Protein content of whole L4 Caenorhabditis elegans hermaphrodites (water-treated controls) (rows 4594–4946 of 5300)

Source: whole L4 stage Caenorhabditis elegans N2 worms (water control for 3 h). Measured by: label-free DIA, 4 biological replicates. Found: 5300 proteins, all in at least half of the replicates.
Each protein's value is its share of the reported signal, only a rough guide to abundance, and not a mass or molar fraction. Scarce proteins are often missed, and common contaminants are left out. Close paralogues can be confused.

| Rank | Gene or accession | Protein | Share (ppm) |
| --- | --- | --- | --- |
| 4594 | Y14H12B.2 | SPK domain-containing protein | 8 |
| 4595 | F42A6.9 |  | 8 |
| 4596 | VF11C1L.1 |  | 8 |
| 4597 | F22F4.1 |  | 7.9 |
| 4598 | F15B9.10a |  | 7.9 |
| 4599 | zer-1 | Zyg eleven-related protein 1 | 7.9 |
| 4600 | Y39G10AR.13a | INCENP_ARK-bind domain-containing protein | 7.9 |
| 4601 | C07F11.1 | TIR domain-containing protein | 7.9 |
| 4602 | dpy-27 | Chromosome condensation protein dpy-27 | 7.9 |
| 4603 | mes-2 | Histone-lysine N-methyltransferase mes-2 | 7.9 |
| 4604 | ZK795.1 | Kinase | 7.9 |
| 4605 | knl-1 | Outer kinetochore KNL1 complex subunit knl-1 | 7.9 |
| 4606 | Y41E3.8a |  | 7.9 |
| 4607 | F40F12.5a | USP domain-containing protein | 7.9 |
| 4608 | F59A3.12 |  | 7.9 |
| 4609 | air-2 | Aurora/IPL1-related protein kinase 2 | 7.9 |
| 4610 | B0353.1 | Uncharacterized protein B0353.1 | 7.8 |
| 4611 | pho-1 | Intestinal acid phosphatase | 7.8 |
| 4612 | C54G10.2a | Replication factor C subunit 1 | 7.8 |
| 4613 | ZC123.3a |  | 7.8 |
| 4614 | Y38E10A.17 |  | 7.8 |
| 4615 | F36A2.12 |  | 7.8 |
| 4616 | Y105E8A.10a | Non-lysosomal glucosylceramidase | 7.8 |
| 4617 | C04E12.2 | DUF19 domain-containing protein | 7.8 |
| 4618 | pept-2 | Peptide transporter family 2 | 7.8 |
| 4619 | T26A5.4 |  | 7.8 |
| 4620 | H20J18.1a |  | 7.8 |
| 4621 | R05F9.1b | BTB domain-containing protein | 7.8 |
| 4622 | Y76A2A.1 |  | 7.7 |
| 4623 | ZK1098.2 | Uncharacterized protein ZK1098.2 | 7.7 |
| 4624 | F35G12.1a |  | 7.7 |
| 4625 | T06A4.1b | Peptidase_M14 domain-containing protein | 7.7 |
| 4626 | F22E12.1 |  | 7.7 |
| 4627 | sinh-1 | Stress-activated map kinase-interacting protein 1 homolog | 7.7 |
| 4628 | K08D10.2a | J domain-containing protein | 7.7 |
| 4629 | C34D4.15a | Col_cuticle_N domain-containing protein | 7.7 |
| 4630 | Y57A10A.31 | RING-type domain-containing protein | 7.7 |
| 4631 | F52G3.1 | BAT2_N domain-containing protein | 7.7 |
| 4632 | Y34B4A.10 |  | 7.7 |
| 4633 | ssp-9 | Sperm-specific class P protein 9/11 | 7.7 |
| 4634 | cgt-3 | Ceramide glucosyltransferase 3 | 7.6 |
| 4635 | Y67D8A.2a | Phosphorylase b kinase regulatory subunit | 7.6 |
| 4636 | ZC155.7 | t-SNARE coiled-coil homology domain-containing protein | 7.6 |
| 4637 | D1043.1 |  | 7.6 |
| 4638 | ipla-2 | Intracellular phospholipase A2 | 7.6 |
| 4639 | cpb-3 | Cytoplasmic polyadenylation element-binding protein 3 | 7.6 |
| 4640 | F35C8.2 | Protein kinase domain-containing protein | 7.6 |
| 4641 | F16F9.2 |  | 7.6 |
| 4642 | K10C3.2 |  | 7.6 |
| 4643 | F49B2.6 | Aminopeptidase | 7.6 |
| 4644 | sma-9 | Transcription factor sma-9 | 7.6 |
| 4645 | wago-4 | Argonaute protein wago-4 | 7.6 |
| 4646 | R74.8a |  | 7.6 |
| 4647 | E01B7.2 |  | 7.6 |
| 4648 | lin-36 | Protein lin-36 | 7.6 |
| 4649 | slfl-3 | Schlafen-like protein 3 | 7.6 |
| 4650 | sep-1 | Separin homolog sep-1 | 7.6 |
| 4651 | D2030.11 |  | 7.5 |
| 4652 | R03E9.3a |  | 7.5 |
| 4653 | pbo-4 | Na(+)/H(+) exchanger protein 7 | 7.5 |
| 4654 | Y73F8A.26a |  | 7.5 |
| 4655 | Y34D9A.4 |  | 7.5 |
| 4656 | F56G4.4 | U1-type domain-containing protein | 7.5 |
| 4657 | Y48A6C.4 | Ipi1_N domain-containing protein | 7.5 |
| 4658 | tofu-1 | Schlafen-like protein 1 | 7.5 |
| 4659 | gtf-2H2C | General transcription factor IIH subunit 2 | 7.5 |
| 4660 | wnk-1 | Serine/threonine-protein kinase WNK | 7.4 |
| 4661 | F17C8.1 |  | 7.4 |
| 4662 | R07B7.1 | Chloride channel protein | 7.4 |
| 4663 | pde-2 | Probable 3',5'-cyclic phosphodiesterase pde-2 | 7.4 |
| 4664 | Y105E8A.17a |  | 7.4 |
| 4665 | F13G3.3b | Glycosyltransferase family 92 protein | 7.4 |
| 4666 | C07H4.2 | Chloride channel protein | 7.4 |
| 4667 | C01B10.10 |  | 7.4 |
| 4668 | C09E8.2a |  | 7.4 |
| 4669 | sup-17 | Disintegrin and metalloproteinase domain-containing protein 10 homolog | 7.4 |
| 4670 | T16D1.2 |  | 7.4 |
| 4671 | R166.3 | Uncharacterized protein R166.3 | 7.3 |
| 4672 | C39E9.10 | MFS domain-containing protein | 7.3 |
| 4673 | Y75B7AL.3 |  | 7.3 |
| 4674 | C06A1.2a |  | 7.3 |
| 4675 | C06B8.2a |  | 7.3 |
| 4676 | F25H2.12a | Methyltranfer_dom domain-containing protein | 7.3 |
| 4677 | H41C03.3 |  | 7.3 |
| 4678 | Y53F4B.21 |  | 7.3 |
| 4679 | R01E6.2 |  | 7.3 |
| 4680 | C09F5.2a | Protein orai | 7.3 |
| 4681 | Y39G10AR.11 |  | 7.2 |
| 4682 | B0205.4 | L-Fucosyltransferase | 7.2 |
| 4683 | Y73B6A.4 | TPR_REGION domain-containing protein | 7.2 |
| 4684 | F10D2.2a | Putative UDP-glucuronosyltransferase ugt-39 | 7.2 |
| 4685 | gls-1 | Germline survival defective-1 | 7.2 |
| 4686 | dot-1.1 | Histone-lysine N-methyltransferase, H3 lysine-79 specific | 7.2 |
| 4687 | F42F12.3 | 3-oxo-5-alpha-steroid 4-dehydrogenase | 7.2 |
| 4688 | tost-1 | Protein tost-1 | 7.2 |
| 4689 | F19H8.2 |  | 7.2 |
| 4690 | C10G11.5a |  | 7.2 |
| 4691 | inpp-5K | Inositol polyphosphate 5-phosphatase | 7.2 |
| 4692 | F07C4.7 |  | 7.2 |
| 4693 | F40E3.2 |  | 7.2 |
| 4694 | feh-1 | Protein Fe65 homolog | 7.2 |
| 4695 | F16A11.1a |  | 7.2 |
| 4696 | F38A3.1 | Col_cuticle_N domain-containing protein | 7.1 |
| 4697 | C06A12.3a | DUF727 domain-containing protein | 7.1 |
| 4698 | C30G4.4c |  | 7.1 |
| 4699 | K02G10.8a | J domain-containing protein | 7.1 |
| 4700 | Y48G10A.4a |  | 7.1 |
| 4701 | B0001.8a |  | 7.1 |
| 4702 | B0303.14 | Uncharacterized protein B0303.14 | 7.1 |
| 4703 | Y54E10BL.4 |  | 7.1 |
| 4704 | T04A8.10 |  | 7.1 |
| 4705 | F13E9.13 | Uncharacterized protein F13E9.13, mitochondrial | 7.1 |
| 4706 | C09D4.4a | DUF676 domain-containing protein | 7.1 |
| 4707 | mig-18 | Abnormal cell migration protein 18 | 7.1 |
| 4708 | nrde-3 | Nuclear RNAi defective-3 protein | 7.1 |
| 4709 | F16B12.6 |  | 7.1 |
| 4710 | dcap-2 | m7GpppN-mRNA hydrolase dcap-2 | 7.1 |
| 4711 | C28C12.5 |  | 7.1 |
| 4712 | C31H2.1a | Rab-GAP TBC domain-containing protein | 7 |
| 4713 | Y34B4A.7 |  | 7 |
| 4714 | T28A11.21 | F-box domain-containing protein | 7 |
| 4715 | Y52B11A.3a |  | 7 |
| 4716 | trpa-1 | Transient receptor potential cation channel subfamily A member 1 homolog | 7 |
| 4717 | T12G3.1a |  | 7 |
| 4718 | Y45F3A.9 | SpoU_sub_bind domain-containing protein | 7 |
| 4719 | R07E4.5 |  | 7 |
| 4720 | ZK1128.4 |  | 7 |
| 4721 | pid-4 | Protein pid-4 | 7 |
| 4722 | F13B12.2 | MFS domain-containing protein | 6.9 |
| 4723 | sphk-1 | Sphingosine kinase 1 | 6.9 |
| 4724 | sop-3 | Mediator of RNA polymerase II transcription subunit 1.1 | 6.9 |
| 4725 | ced-12 | Cell death abnormality protein 12 | 6.9 |
| 4726 | pct-1 | Cyclin-dependent kinase 17 | 6.9 |
| 4727 | rme-6 | Receptor-mediated endocytosis protein 6 | 6.9 |
| 4728 | Y38A10A.2 |  | 6.9 |
| 4729 | T01G5.2 | UDP-glucuronosyltransferase | 6.9 |
| 4730 | C53B4.4a |  | 6.9 |
| 4731 | K07E3.1 |  | 6.9 |
| 4732 | mdt-20 | Mediator of RNA polymerase II transcription subunit 20 | 6.8 |
| 4733 | drl-1 | Protein drl-1 | 6.8 |
| 4734 | T23G11.4 |  | 6.8 |
| 4735 | R06F6.8 | Guanine nucleotide exchange factor subunit R06F6.8 | 6.8 |
| 4736 | F46H5.8 | Beta-lactamase domain-containing protein | 6.8 |
| 4737 | F17E5.2 | Probable calcium-binding mitochondrial carrier F17E5.2 | 6.8 |
| 4738 | rab-6.1 | Ras-related protein rab-6.1 | 6.8 |
| 4739 | C27A12.9 |  | 6.8 |
| 4740 | Y24D9A.1a | Occludin_ELL domain-containing protein | 6.8 |
| 4741 | F33H2.8a |  | 6.8 |
| 4742 | F33H1.4 |  | 6.8 |
| 4743 | R13A5.6 |  | 6.8 |
| 4744 | F17C11.10 | Mcl1_mid domain-containing protein | 6.8 |
| 4745 | hpk-1 | Homeodomain-interacting protein kinase 1 | 6.8 |
| 4746 | ddx-35 | Probable ATP-dependent RNA helicase DHX35 homolog | 6.8 |
| 4747 | znfx-1 | NFX1-type zinc finger-containing protein 1 homolog | 6.8 |
| 4748 | sel-5 | Serine/threonine-protein kinase sel-5 | 6.8 |
| 4749 | C27H6.9 | Mitochondrial genome maintenance exonuclease 1 | 6.7 |
| 4750 | rsf-1 | Ras association domain-containing protein 1 homolog | 6.7 |
| 4751 | F55C10.5 |  | 6.7 |
| 4752 | nhr-35 | Nuclear hormone receptor family member nhr-35 | 6.7 |
| 4753 | T26C5.3b |  | 6.7 |
| 4754 | aph-1 | Gamma-secretase subunit aph-1 | 6.7 |
| 4755 | rsa-2 | Regulator of spindle assembly protein 2 | 6.7 |
| 4756 | ttm-1 | Zinc transporter ttm-1 | 6.7 |
| 4757 | catp-5 | Cation-transporting ATPase catp-5 | 6.7 |
| 4758 | C39B5.6 | Glutamyl-tRNA(Gln) amidotransferase subunit B, mitochondrial | 6.7 |
| 4759 | T12F5.5a | HTH La-type RNA-binding domain-containing protein | 6.7 |
| 4760 | Y54F10BM.1 | PPM-type phosphatase domain-containing protein | 6.7 |
| 4761 | dpy-22 | Mediator of RNA polymerase II transcription subunit 12 | 6.7 |
| 4762 | F45E6.3 | Rab-GAP TBC domain-containing protein | 6.7 |
| 4763 | T25G12.6 |  | 6.7 |
| 4764 | C41G7.1a | Tudor domain-containing protein | 6.7 |
| 4765 | ZK856.13 |  | 6.6 |
| 4766 | stip-1 | Septin and tuftelin-interacting protein 1 homolog | 6.6 |
| 4767 | ZC376.3 | COesterase domain-containing protein | 6.6 |
| 4768 | ire-1 | Serine/threonine-protein kinase/endoribonuclease ire-1 | 6.6 |
| 4769 | T18H9.7 |  | 6.6 |
| 4770 | unc-52 | Basement membrane proteoglycan | 6.6 |
| 4771 | M18.6a | CULT domain-containing protein | 6.6 |
| 4772 | ZK899.1 |  | 6.6 |
| 4773 | F59A1.10 |  | 6.6 |
| 4774 | catp-6 | Probable cation-transporting ATPase catp-6 | 6.6 |
| 4775 | lin-2 | Protein lin-2 | 6.6 |
| 4776 | Y58G8A.1 | Neur_chan_LBD domain-containing protein | 6.6 |
| 4777 | bath-40 | BTB and MATH domain-containing protein 40 | 6.6 |
| 4778 | F18C5.10 |  | 6.6 |
| 4779 | gstk-2 | Glutathione s-transferase kappa 2 | 6.6 |
| 4780 | C04F5.7 | Putative UDP-glucuronosyltransferase ugt-63 | 6.6 |
| 4781 | mig-23 | Nucleoside-diphosphatase mig-23 | 6.6 |
| 4782 | R12B2.2 |  | 6.6 |
| 4783 | ZK896.5 | CUB_2 domain-containing protein | 6.6 |
| 4784 | F28C10.3 |  | 6.6 |
| 4785 | cubn-1 | Cubilin homolog | 6.6 |
| 4786 | F32D1.9a | Fip1 domain-containing protein | 6.5 |
| 4787 | ZK524.4 | Protein kinase domain-containing protein | 6.5 |
| 4788 | sel-12 | Presenilin sel-12 | 6.5 |
| 4789 | cav-1 | Caveolin-1 | 6.5 |
| 4790 | rig-4 | Protein sidekick homolog | 6.5 |
| 4791 | T05F1.11 | Thioredoxin domain-containing protein | 6.5 |
| 4792 | smrc-1 | SWI/SNF-related matrix-associated actin-dependent regulator of chromatin subfamily A-like protein 1 homolog | 6.5 |
| 4793 | ZC204.12 |  | 6.5 |
| 4794 | R119.7a | RRM domain-containing protein | 6.5 |
| 4795 | Y55D9A.2a | G-patch domain-containing protein | 6.5 |
| 4796 | C33F10.7a | Beta-lactamase domain-containing protein | 6.5 |
| 4797 | F59F3.6 | BTB_2 domain-containing protein | 6.4 |
| 4798 | F26G1.1 |  | 6.4 |
| 4799 | T25D3.4a | MFS domain-containing protein | 6.4 |
| 4800 | rbbp-5 | Retinoblastoma-binding protein homolog 5 | 6.4 |
| 4801 | nhr-10 | Nuclear hormone receptor family member nhr-10 | 6.4 |
| 4802 | C18D11.3 |  | 6.4 |
| 4803 | C14B1.8 |  | 6.4 |
| 4804 | rad-50 | DNA repair protein rad-50 | 6.4 |
| 4805 | T05D4.4a |  | 6.4 |
| 4806 | K12H6.6a | TLC domain-containing protein | 6.4 |
| 4807 | F37B12.3 |  | 6.4 |
| 4808 | lin-9 | Protein lin-9 | 6.4 |
| 4809 | ZC449.3a | Protein kinase domain-containing protein | 6.3 |
| 4810 | K08E3.6 |  | 6.3 |
| 4811 | F20D6.5 | CHK domain-containing protein | 6.3 |
| 4812 | Y110A7A.9a | WD_REPEATS_REGION domain-containing protein | 6.3 |
| 4813 | F56A6.2a |  | 6.3 |
| 4814 | W05H7.4b | C3H1-type domain-containing protein | 6.3 |
| 4815 | pbo-5 | Proton-gated ion channel subunit pbo-5 | 6.3 |
| 4816 | met-2 | Histone-lysine N-methyltransferase met-2 | 6.3 |
| 4817 | noca-1 | Non-centrosomal microtubule array protein 1 | 6.3 |
| 4818 | F39C12.1 | zinc_ribbon_16 domain-containing protein | 6.3 |
| 4819 | T28F3.4a | MFS domain-containing protein | 6.3 |
| 4820 | W03A5.6a |  | 6.2 |
| 4821 | ida-1 | Receptor-type tyrosine-protein phosphatase-like ida-1 | 6.2 |
| 4822 | F46C8.3 |  | 6.2 |
| 4823 | Y53G8B.2 |  | 6.2 |
| 4824 | nxf-2 | Nuclear RNA export factor 2 | 6.2 |
| 4825 | zfp-1 | Zinc finger protein zfp-1 | 6.2 |
| 4826 | tba-8 | Tubulin alpha-8 chain | 6.2 |
| 4827 | F41E6.5b | FMN hydroxy acid dehydrogenase domain-containing protein | 6.2 |
| 4828 | T07F12.2 |  | 6.2 |
| 4829 | crh-2 | CREB homolog crh-2 | 6.2 |
| 4830 | D2063.1 | PKS_ER domain-containing protein | 6.2 |
| 4831 | T10E9.4 | DX domain-containing protein | 6.2 |
| 4832 | F46B6.3a | Smg4_UPF3 domain-containing protein | 6.2 |
| 4833 | F30F8.1 |  | 6.2 |
| 4834 | C48A7.2a | Phosphate transporter | 6.2 |
| 4835 | C09F5.1 | BRICHOS domain-containing protein C09F5.1 | 6.2 |
| 4836 | C30B5.4 | RRM domain-containing protein | 6.2 |
| 4837 | F13G3.6 | Glyco_trans_2-like domain-containing protein | 6.2 |
| 4838 | prde-1 | piRNA biogenesis factor prde-1 | 6.2 |
| 4839 | W09G3.3 | YccV-like domain-containing protein | 6.2 |
| 4840 | C35A5.11a |  | 6.1 |
| 4841 | W05H9.4 |  | 6.1 |
| 4842 | spe-4 | Presenilin spe-4 | 6.1 |
| 4843 | C38D4.1a |  | 6.1 |
| 4844 | Y41D4B.4a |  | 6.1 |
| 4845 | T19B10.5 | PDZ domain-containing protein | 6.1 |
| 4846 | T10E10.5 | Col_cuticle_N domain-containing protein | 6.1 |
| 4847 | ZC247.2 |  | 6.1 |
| 4848 | F21D5.8 |  | 6.1 |
| 4849 | F54D5.11 | Transcription initiation factor IIE subunit beta | 6.1 |
| 4850 | spr-5 | Lysine-specific histone demethylase 1 | 6.1 |
| 4851 | C08F8.2 | ATP-dependent RNA helicase SUV3 homolog, mitochondrial | 6.1 |
| 4852 | Y54E10BR.1a | PigN domain-containing protein | 6.1 |
| 4853 | mec-17 | Alpha-tubulin N-acetyltransferase 1 | 6 |
| 4854 | T27E7.1 |  | 6 |
| 4855 | hyl-1 | Ceramide synthase hyl-1 | 6 |
| 4856 | F13H8.10a | BPL\/LPL catalytic domain-containing protein | 6 |
| 4857 | ZK418.8 |  | 6 |
| 4858 | F02C12.1 |  | 6 |
| 4859 | ZK550.5 |  | 6 |
| 4860 | T05H4.1 | PlsC domain-containing protein | 6 |
| 4861 | T11G6.5a |  | 6 |
| 4862 | F23H11.4a | Rho-GAP domain-containing protein | 6 |
| 4863 | C27A12.10 | MBD_C domain-containing protein | 6 |
| 4864 | VF39H2L.1 | t-SNARE coiled-coil homology domain-containing protein | 6 |
| 4865 | lact-2 | Beta-lactamase domain-containing protein 2 | 5.9 |
| 4866 | Y102A5C.18 | E2F_TDP domain-containing protein | 5.9 |
| 4867 | C18E9.10a | Vesicle transport protein | 5.9 |
| 4868 | ZK858.5 | TM2 domain-containing protein ZK858.5 | 5.9 |
| 4869 | clec-160 | C-type lectin domain-containing protein 160 | 5.9 |
| 4870 | T12E12.2 | Chromo domain-containing protein | 5.9 |
| 4871 | T16G12.6 | Xpo1 domain-containing protein | 5.9 |
| 4872 | C07H6.1 |  | 5.9 |
| 4873 | sqv-5 | Chondroitin sulfate synthase sqv-5 | 5.9 |
| 4874 | grk-2 | G protein-coupled receptor kinase 2 | 5.9 |
| 4875 | AH9.3 | Uncharacterized protein AH9.3 | 5.9 |
| 4876 | F33E11.3 | KLRAQ domain-containing protein | 5.9 |
| 4877 | F15E6.6 |  | 5.9 |
| 4878 | F36G3.1 | Uncharacterized protein F36G3.1 | 5.9 |
| 4879 | vps-33.2 | Vacuolar protein sorting-associated protein 33B | 5.9 |
| 4880 | C33A12.7 | Lactamase_B domain-containing protein | 5.8 |
| 4881 | C31B8.7 | Glycosyltransferase family 92 protein | 5.8 |
| 4882 | hda-2 | Putative histone deacetylase 2 | 5.8 |
| 4883 | Y37E11B.10a |  | 5.8 |
| 4884 | W06D11.4 | Histone-lysine N-methyltransferase, H3 lysine-79 specific | 5.8 |
| 4885 | T08A9.1 | ATG11 domain-containing protein | 5.8 |
| 4886 | H03A11.2 |  | 5.8 |
| 4887 | F07H5.8 |  | 5.8 |
| 4888 | maco-1 | Macoilin | 5.8 |
| 4889 | nurf-1 | Nucleosome-remodeling factor subunit NURF301-like | 5.7 |
| 4890 | W03G9.1 |  | 5.7 |
| 4891 | elpc-4 | Elongator complex protein 4 | 5.7 |
| 4892 | svop-1 | Putative transporter svop-1 | 5.7 |
| 4893 | D2024.5a |  | 5.7 |
| 4894 | sos-1 | Son of sevenless homolog | 5.6 |
| 4895 | age-1 | Phosphatidylinositol 3-kinase age-1 | 5.6 |
| 4896 | svh-2 | Tyrosine-protein kinase receptor svh-2 | 5.6 |
| 4897 | ape-1 | Apoptotic enhancer 1 protein | 5.6 |
| 4898 | C30H6.9 |  | 5.6 |
| 4899 | C44B9.2 |  | 5.6 |
| 4900 | T02E9.5 |  | 5.6 |
| 4901 | C50B6.7 | Alpha-amylase | 5.6 |
| 4902 | C45E5.6a |  | 5.6 |
| 4903 | K07H8.2b |  | 5.6 |
| 4904 | K07F5.15 |  | 5.6 |
| 4905 | F28H7.8 | CRAL-TRIO domain-containing protein F28H7.8 | 5.5 |
| 4906 | plpp-1.2 | Phospholipid phosphatase homolog 1.2 homolog | 5.5 |
| 4907 | W05F2.6a |  | 5.5 |
| 4908 | F46B6.4 | Hflx-type G domain-containing protein | 5.5 |
| 4909 | Y53C12A.2 | Amino acid transporter | 5.5 |
| 4910 | mdt-1.2 | Mediator of RNA polymerase II transcription subunit 1.2 | 5.5 |
| 4911 | ZK1290.13 |  | 5.5 |
| 4912 | C05D2.5 |  | 5.5 |
| 4913 | impt-1 | Protein IMPACT homolog | 5.5 |
| 4914 | dom-3 | Decapping nuclease dom-3 | 5.4 |
| 4915 | B0432.7a |  | 5.4 |
| 4916 | F57F10.1a | HCO3_cotransp domain-containing protein | 5.4 |
| 4917 | pan-1 | P-granule-associated novel protein 1 | 5.4 |
| 4918 | let-49 | Mediator of RNA polymerase II transcription subunit 7 | 5.4 |
| 4919 | cyp-35d1 | Probable cytochrome P450 cyp-35D1 | 5.4 |
| 4920 | M110.9 |  | 5.4 |
| 4921 | C18B12.4 | RING-type domain-containing protein | 5.4 |
| 4922 | C33H5.17 |  | 5.4 |
| 4923 | C44B9.1 |  | 5.4 |
| 4924 | F13D2.1a | A2M domain-containing protein | 5.4 |
| 4925 | C08E8.4 | DUF1768 domain-containing protein | 5.3 |
| 4926 | C18D11.2 | ACB domain-containing protein | 5.3 |
| 4927 | Y111B2A.14a | HUN domain-containing protein | 5.3 |
| 4928 | toe-2 | Target of ERK kinase mpk-1 | 5.3 |
| 4929 | Y116A8C.13a |  | 5.3 |
| 4930 | dnj-5 | DnaJ homolog dnj-5 | 5.3 |
| 4931 | let-4 | Leucine-rich repeat-containing protein let-4 | 5.3 |
| 4932 | T22H9.2a | Autophagy-related protein 9 | 5.3 |
| 4933 | Y48B6A.8 | Carboxylic ester hydrolase | 5.3 |
| 4934 | cdk-5 | Cyclin-dependent-like kinase 5 | 5.3 |
| 4935 | dre-1 | F-box protein dre-1 | 5.3 |
| 4936 | F14F9.4 |  | 5.2 |
| 4937 | R03H10.7 | REPA_OB_2 domain-containing protein | 5.2 |
| 4938 | F09E5.17 |  | 5.2 |
| 4939 | F53G12.5a |  | 5.2 |
| 4940 | Y69A2AR.19a |  | 5.2 |
| 4941 | add-1 | Adducin-related protein 1 | 5.2 |
| 4942 | sams-5 | Probable S-adenosylmethionine synthase 5 | 5.2 |
| 4943 | vps-52 | Vacuolar protein sorting-associated protein 52 homolog | 5.2 |
| 4944 | Y39G10AR.6 | Putative UDP-glucuronosyltransferase ugt-31 | 5.2 |
| 4945 | R74.7 | Putative tRNA (cytidine(32)/guanosine(34)-2'-O)-methyltransferase | 5.2 |
| 4946 | C50B6.9 |  | 5.2 |